Title: Caspase activity and apoptosis inhibitor 1 (CAAP1) in Sus scrofa [F1SP80]

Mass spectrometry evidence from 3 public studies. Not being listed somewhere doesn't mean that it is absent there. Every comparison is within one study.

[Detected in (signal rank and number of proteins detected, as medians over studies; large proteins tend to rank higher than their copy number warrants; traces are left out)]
  pituitary gland — #1600 of 6400 (1 study)
  granulosa cells — #1800 of 4300 (1 study)
  pancreas — #3200 of 6000 (1 study)